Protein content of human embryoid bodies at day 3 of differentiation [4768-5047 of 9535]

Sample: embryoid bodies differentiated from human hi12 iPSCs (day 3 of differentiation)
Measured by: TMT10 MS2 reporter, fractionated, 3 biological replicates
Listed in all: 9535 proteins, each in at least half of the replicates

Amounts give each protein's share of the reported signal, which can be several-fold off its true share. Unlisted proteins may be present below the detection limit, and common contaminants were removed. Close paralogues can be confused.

rank	gene	description	share (ppm)
4768	HDHD3	Haloacid dehalogenase-like hydrolase domain-containing protein 3	45
4769	TPRG1L	Tumor protein p63-regulated gene 1-like protein	45
4770	ACTR6	Actin-related protein 6	45
4771	NARF	Nuclear prelamin A recognition factor	45
4772	CCDC137	Coiled-coil domain-containing protein 137	45
4773	ERCC5	DNA excision repair protein ERCC-5	45
4774	TTC13	Tetratricopeptide repeat protein 13	45
4775	DPAGT1	UDP-N-acetylglucosamine--dolichyl-phosphate N-acetylglucosaminephosphotransferase	45
4776	SNRPC	U1 small nuclear ribonucleoprotein C	45
4777	AGMAT	Guanidino acid hydrolase, mitochondrial	45
4778	SAP30	Histone deacetylase complex subunit SAP30	45
4779	ZC3H3	Zinc finger CCCH domain-containing protein 3	45
4780	UAP1L1	UDP-N-acetylhexosamine pyrophosphorylase-like protein 1	45
4781	AHCYL2	Adenosylhomocysteinase 3	45
4782	MTHFS	5-formyltetrahydrofolate cyclo-ligase	45
4783	NID2	Nidogen-2	45
4784	SCARB1	Scavenger receptor class B member 1	45
4785	DYM	Dymeclin	45
4786	TMEM201	Transmembrane protein 201	44
4787	SUPT4H1	Transcription elongation factor SPT4	44
4788	MICOS13	MICOS complex subunit MIC13	44
4789	KIF3C	Kinesin-like protein KIF3C	44
4790	CDC42EP4	Cdc42 effector protein 4	44
4791	FAM234A	Protein FAM234A	44
4792	SYNJ2	Synaptojanin-2	44
4793	MMS22L	Protein MMS22-like	44
4794	NDUFA11	NADH dehydrogenase [ubiquinone] 1 alpha subcomplex subunit 11	44
4795	ZFAND3	AN1-type zinc finger protein 3	44
4796	EPHX2	Bifunctional epoxide hydrolase 2	44
4797	FAM20B	Glycosaminoglycan xylosylkinase	44
4798	CHAC2	Glutathione-specific gamma-glutamylcyclotransferase 2	44
4799	PHKG2	Phosphorylase b kinase gamma catalytic chain, liver/testis isoform	44
4800	NEU1	Sialidase-1	44
4801	SMG9	Nonsense-mediated mRNA decay factor SMG9	44
4802	CHKA	Choline kinase alpha	44
4803	CLSTN1	Calsyntenin-1	44
4804	SF3B4	Splicing factor 3B subunit 4	44
4805	COL26A1	Collagen alpha-1(XXVI) chain	44
4806	POT1	Protection of telomeres protein 1	44
4807	PTAR1	Protein prenyltransferase alpha subunit repeat-containing protein 1	44
4808	MEMO1	Protein MEMO1	44
4809	MRPL41	Large ribosomal subunit protein mL41	44
4810	RPP30	Ribonuclease P protein subunit p30	44
4811	HPDL	4-hydroxyphenylpyruvate dioxygenase-like protein	44
4812	NADK2	NAD kinase 2, mitochondrial	44
4813	SH3GLB1	Endophilin-B1	44
4814	C8orf33	UPF0488 protein C8orf33	44
4815	ABR	Active breakpoint cluster region-related protein	44
4816	SYPL1	Synaptophysin-like protein 1	44
4817	KLHL9	Kelch-like protein 9	44
4818	ITGA5	Integrin alpha-5	44
4819	UGT3A2	UDP-glucuronosyltransferase 3A2	44
4820	RMND1	Required for meiotic nuclear division protein 1 homolog	44
4821	RMI1	RecQ-mediated genome instability protein 1	44
4822	NEK1	Serine/threonine-protein kinase Nek1	44
4823	TRMT61B	tRNA (adenine(58)-N(1))-methyltransferase, mitochondrial	44
4824	ELP4	Elongator complex protein 4	44
4825	SSBP3	Single-stranded DNA-binding protein 3	44
4826	TAB2	TGF-beta-activated kinase 1 and MAP3K7-binding protein 2	44
4827	RALGAPA2	Ral GTPase-activating protein subunit alpha-2	44
4828	GRK6	G protein-coupled receptor kinase 6	44
4829	DENND10/DENND10P1	DENN domain-containing protein 10	44
4830	GPC2	Glypican-2	43
4831	CNKSR2	Connector enhancer of kinase suppressor of Ras 2	43
4832	TCF4	Transcription factor 4	43
4833	COL11A1	Collagen alpha-1(XI) chain	43
4834	TTC14	Tetratricopeptide repeat protein 14	43
4835	GALK2	N-acetylgalactosamine kinase	43
4836	SNRPF	Small nuclear ribonucleoprotein F	43
4837	ACADS	Short-chain specific acyl-CoA dehydrogenase, mitochondrial	43
4838	SDCBP	Syntenin-1	43
4839	AFF1	AF4/FMR2 family member 1	43
4840	NAB2	NGFI-A-binding protein 2	43
4841	ETHE1	Persulfide dioxygenase ETHE1, mitochondrial	43
4842	STX6	Syntaxin-6	43
4843	PMEL	Melanocyte protein PMEL	43
4844	AMDHD2	N-acetylglucosamine-6-phosphate deacetylase	43
4845	TRAPPC1	Trafficking protein particle complex subunit 1	43
4846	FBXO7	F-box only protein 7	43
4847	RAPGEF2	Rap guanine nucleotide exchange factor 2	43
4848	PAN2	PAN2-PAN3 deadenylation complex catalytic subunit PAN2	43
4849	BPNT2	Golgi-resident adenosine 3',5'-bisphosphate 3'-phosphatase	43
4850	MSI2	RNA-binding protein Musashi homolog 2	43
4851	NOS1AP	Carboxyl-terminal PDZ ligand of neuronal nitric oxide synthase protein	43
4852	CD81	CD81 antigen	43
4853	NT5C	5'(3')-deoxyribonucleotidase, cytosolic type	43
4854	TBC1D22B	TBC1 domain family member 22B	43
4855	AP3S1	AP-3 complex subunit sigma-1	43
4856	UBXN6	UBX domain-containing protein 6	43
4857	ATP6V1G1	V-type proton ATPase subunit G 1	43
4858	ORC1	Origin recognition complex subunit 1	43
4859	MPP7	MAGUK p55 subfamily member 7	43
4860	PHF23	PHD finger protein 23	43
4861	EPN2	Epsin-2	43
4862	CAPN6	Calpain-6	43
4863	WBP4	WW domain-binding protein 4	43
4864	FST	Follistatin	43
4865	MTFP1	Mitochondrial fission process protein 1	43
4866	UXS1	UDP-glucuronic acid decarboxylase 1	43
4867	MRPS10	Small ribosomal subunit protein uS10m	43
4868	ACP2	Lysosomal acid phosphatase	43
4869	AGPAT1	1-acyl-sn-glycerol-3-phosphate acyltransferase alpha	43
4870	ATG2A	Autophagy-related protein 2 homolog A	43
4871	TOMM22	Mitochondrial import receptor subunit TOM22 homolog	43
4872	CDS2	Phosphatidate cytidylyltransferase 2	43
4873	LAMTOR1	Ragulator complex protein LAMTOR1	43
4874	G2E3	G2/M phase-specific E3 ubiquitin-protein ligase	43
4875	GOLGA7	Golgin subfamily A member 7	43
4876	C19orf47	Uncharacterized protein C19orf47	43
4877	CTSB	Cathepsin B	43
4878	MYO5B	Unconventional myosin-Vb	43
4879	DECR2	Peroxisomal 2,4-dienoyl-CoA reductase [(3E)-enoyl-CoA-producing]	43
4880	NLRX1	NLR family member X1	43
4881	CKS1B	Cyclin-dependent kinases regulatory subunit 1	43
4882	ZFAND1	AN1-type zinc finger protein 1	42
4883	NRBP1	Nuclear receptor-binding protein	42
4884	SNX15	Sorting nexin-15	42
4885	LMO4	LIM domain transcription factor LMO4	42
4886	SGO1	Shugoshin 1	42
4887	TRIM22	E3 ubiquitin-protein ligase TRIM22	42
4888	ZNHIT3	Zinc finger HIT domain-containing protein 3	42
4889	FARS2	Phenylalanine--tRNA ligase, mitochondrial	42
4890	USP9Y	Ubiquitin carboxyl-terminal hydrolase 9Y	42
4891	HS2ST1	Heparan sulfate 2-O-sulfotransferase 1	42
4892	TCF7L1	Transcription factor 7-like 1	42
4893	KIAA1143	Uncharacterized protein KIAA1143	42
4894	MRPS21	Small ribosomal subunit protein bS21m	42
4895	MCCC1	Methylcrotonoyl-CoA carboxylase subunit alpha, mitochondrial	42
4896	MPP2	MAGUK p55 subfamily member 2	42
4897	NPAT	Protein NPAT	42
4898	BUD23	18S rRNA (guanine-N(7))-methyltransferase	42
4899	TADA3	Transcriptional adapter 3	42
4900	CHURC1-FNTB	Protein farnesyltransferase subunit beta	42
4901	PDE4DIP	Myomegalin	42
4902	PIH1D1	PIH1 domain-containing protein 1	42
4903	TRAPPC9	Trafficking protein particle complex subunit 9	42
4904	CDC25C	M-phase inducer phosphatase 3	42
4905	RLIG1	RNA ligase 1	42
4906	CHSY1	Chondroitin sulfate synthase 1	42
4907	PEG10	Retrotransposon-derived protein PEG10	42
4908	VANGL2	Vang-like protein 2	42
4909	FBXO21	F-box only protein 21	42
4910	TMED5	Transmembrane emp24 domain-containing protein 5	42
4911	MSMO1	Methylsterol monooxygenase 1	42
4912	GABRB3	Gamma-aminobutyric acid receptor subunit beta-3	42
4913	DNAJB5	DnaJ homolog subfamily B member 5	42
4914	FOXK1	Forkhead box protein K1	42
4915	RWDD1	RWD domain-containing protein 1	42
4916	NTAN1	Protein N-terminal asparagine amidohydrolase	42
4917	NPM3	Nucleoplasmin-3	42
4918	ORMDL2	ORM1-like protein 2	42
4919	TMEM33	Transmembrane protein 33	42
4920	DNAJC17	DnaJ homolog subfamily C member 17	42
4921	HPS6	BLOC-2 complex member HPS6	42
4922	WDR81	WD repeat-containing protein 81	42
4923	GPS2	G protein pathway suppressor 2	42
4924	GPR107	Protein GPR107	42
4925	WDR45B	WD repeat domain phosphoinositide-interacting protein 3	42
4926	PRR36	Proline-rich protein 36	42
4927	NSMCE2	E3 SUMO-protein ligase NSE2	42
4928	RAB31	Ras-related protein Rab-31	42
4929	GPAT4	Glycerol-3-phosphate acyltransferase 4	42
4930	RALGAPB	Ral GTPase-activating protein subunit beta	42
4931	CASP8AP2	CASP8-associated protein 2	42
4932	RNF5	E3 ubiquitin-protein ligase RNF5	42
4933	LRCH3	DISP complex protein LRCH3	42
4934	G6PC3	Glucose-6-phosphatase 3	42
4935	RBSN	Rabenosyn-5	42
4936	TERF2IP	Telomeric repeat-binding factor 2-interacting protein 1	42
4937	NOTCH2	Neurogenic locus notch homolog protein 2	42
4938	XPR1	Solute carrier family 53 member 1	42
4939	VKORC1L1	vitamin-K-epoxide reductase (warfarin-sensitive)	42
4940	SQSTM1	Sequestosome-1	41
4941	HIC2	Hypermethylated in cancer 2 protein	41
4942	HPS5	BLOC-2 complex member HPS5	41
4943	VPS25	Vacuolar protein-sorting-associated protein 25	41
4944	SIX4	Homeobox protein SIX4	41
4945	SIK3	Serine/threonine-protein kinase SIK3	41
4946	APTX	Aprataxin	41
4947	GARRE1	Granule associated Rac and RHOG effector protein 1	41
4948	MARK1	Serine/threonine-protein kinase MARK1	41
4949	PHLDA1	Pleckstrin homology-like domain family A member 1	41
4950	KDM4B	Lysine-specific demethylase 4B	41
4951	RDH13	Retinol dehydrogenase 13	41
4952	TAF5L	TAF5-like RNA polymerase II p300/CBP-associated factor-associated factor 65 kDa subunit 5L	41
4953	PRMT9	Protein arginine N-methyltransferase 9	41
4954	KAT2A	Histone acetyltransferase KAT2A	41
4955	SLC19A1	Reduced folate transporter	41
4956	RENBP	N-acylglucosamine 2-epimerase	41
4957	BRCC3	Lys-63-specific deubiquitinase BRCC36	41
4958	SALL3	Sal-like protein 3	41
4959	MTRR	Methionine synthase reductase	41
4960	OSTM1	Osteopetrosis-associated transmembrane protein 1	41
4961	SPC24	Kinetochore protein Spc24	41
4962	KPNA3	Importin subunit alpha-4	41
4963	ATG9A	Autophagy-related protein 9A	41
4964	SUV39H2	Histone-lysine N-methyltransferase SUV39H2	41
4965	PLEKHM2	Pleckstrin homology domain-containing family M member 2	41
4966	PFKFB3	6-phosphofructo-2-kinase/fructose-2,6-bisphosphatase 3	41
4967	MAPK7	Mitogen-activated protein kinase 7	41
4968	BBX	HMG box transcription factor BBX	41
4969	SKIL	Ski-like protein	41
4970	ZNF592	Zinc finger protein 592	41
4971	NEO1	Neogenin	41
4972	NAA30	N-alpha-acetyltransferase 30	41
4973	ZNF579	Zinc finger protein 579	41
4974	FRMD8	FERM domain-containing protein 8	41
4975	NDUFA5	NADH dehydrogenase [ubiquinone] 1 alpha subcomplex subunit 5	41
4976	FBXO3	F-box only protein 3	41
4977	MAPK9	Mitogen-activated protein kinase 9	41
4978	ZNF507	Zinc finger protein 507	41
4979	DHRS1	Dehydrogenase/reductase SDR family member 1	41
4980	NAGLU	Alpha-N-acetylglucosaminidase	41
4981	GMEB2	Glucocorticoid modulatory element-binding protein 2	41
4982	ARHGAP19	Rho GTPase-activating protein 19	41
4983	UGT8	2-hydroxyacylsphingosine 1-beta-galactosyltransferase	41
4984	MRPL51	Large ribosomal subunit protein mL51	41
4985	ALG6	Dolichyl pyrophosphate Man9GlcNAc2 alpha-1,3-glucosyltransferase	41
4986	NF2	Merlin	41
4987	SCAP	Sterol regulatory element-binding protein cleavage-activating protein	41
4988	FBLN2	Fibulin-2	41
4989	GALM	Galactose mutarotase	41
4990	CDK2	Cyclin-dependent kinase 2	41
4991	GNA11	Guanine nucleotide-binding protein subunit alpha-11	41
4992	LRRFIP2	Leucine-rich repeat flightless-interacting protein 2	40
4993	NFYC	Nuclear transcription factor Y subunit gamma	40
4994	MEX3C	RNA-binding E3 ubiquitin-protein ligase MEX3C	40
4995	ZNF512B	Zinc finger protein 512B	40
4996	DPH1	2-(3-amino-3-carboxypropyl)histidine synthase subunit 1	40
4997	EMB	Embigin	40
4998	DUSP23	Dual specificity protein phosphatase 23	40
4999	METTL18	Histidine protein methyltransferase 1 homolog	40
5000	SMC1B	Structural maintenance of chromosomes protein 1B	40
5001	C3orf38	Uncharacterized protein C3orf38	40
5002	SMARCA2	SWI/SNF-related matrix-associated actin-dependent regulator of chromatin subfamily A member 2	40
5003	C18orf32	UPF0729 protein C18orf32	40
5004	CMPK1	UMP-CMP kinase	40
5005	GLTP	Glycolipid transfer protein	40
5006	AEBP1	Adipocyte enhancer-binding protein 1	40
5007	RNF220	Ring finger protein 220	40
5008	KIRREL1	Kin of IRRE-like protein 1	40
5009	PHKA2	Phosphorylase b kinase regulatory subunit alpha, liver isoform	40
5010	ARL8B	ADP-ribosylation factor-like protein 8B	40
5011	SPCS1	Signal peptidase complex subunit 1	40
5012	NUCB2	Nucleobindin-2	40
5013	UNC119	Protein unc-119 homolog A	40
5014	GPR89B/GPR89A	Golgi pH regulator B	40
5015	LMF2	Lipase maturation factor 2	40
5016	MAZ	Myc-associated zinc finger protein	40
5017	PRDM10	PR domain zinc finger protein 10	40
5018	TSPYL1	Testis-specific Y-encoded-like protein 1	40
5019	LRIG1	Leucine-rich repeats and immunoglobulin-like domains protein 1	40
5020	TPRN	Taperin	40
5021	FAAP100	Fanconi anemia core complex-associated protein 100	40
5022	GNPNAT1	Glucosamine 6-phosphate N-acetyltransferase	40
5023	F8A1	40-kDa huntingtin-associated protein	40
5024	PCNT	Pericentrin	40
5025	CCNT2	Cyclin-T2	40
5026	HUS1	Checkpoint protein HUS1	40
5027	TRAF6	TNF receptor-associated factor 6	40
5028	PLEKHF2	Pleckstrin homology domain-containing family F member 2	40
5029	GPSM1	G-protein-signaling modulator 1	40
5030	NAPRT	Nicotinate phosphoribosyltransferase	40
5031	DEF6	Differentially expressed in FDCP 6 homolog	40
5032	SMYD4	Protein-lysine N-methyltransferase SMYD4	40
5033	MED30	Mediator of RNA polymerase II transcription subunit 30	40
5034	RYBP	RING1 and YY1-binding protein	40
5035	AMMECR1L	AMMECR1-like protein	40
5036	CPPED1	Serine/threonine-protein phosphatase CPPED1	40
5037	RTN1	Reticulon-1	40
5038	GPC6	Glypican-6	40
5039	PQBP1	Polyglutamine-binding protein 1	40
5040	IFT56	Intraflagellar transport protein 56	40
5041	ADAM9	Disintegrin and metalloproteinase domain-containing protein 9	40
5042	NCKIPSD	NCK-interacting protein with SH3 domain	40
5043	POP4	Ribonuclease P protein subunit p29	40
5044	ATXN3	Ataxin-3	40
5045	RAB8B	Ras-related protein Rab-8B	40
5046	GOLGA1	Golgin subfamily A member 1	39
5047	SPG21	Maspardin	39